Title: MDHM – Malate dehydrogenase in Salmo salar [B5DGS5]

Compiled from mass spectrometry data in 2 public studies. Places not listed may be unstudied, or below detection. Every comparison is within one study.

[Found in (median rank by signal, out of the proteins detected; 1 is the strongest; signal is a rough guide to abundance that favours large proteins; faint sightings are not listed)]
  cerebellum — rank 21 of 9300 (1 study)
  optic tectum — rank 25 of 9400 (1 study)
  telencephalon — rank 32 of 9700 (1 study)
  medulla oblongata — rank 33 of 9100 (1 study)
  pituitary gland — rank 82 of 9400 (1 study)
  skin mucus — rank 230 of 860 (1 study)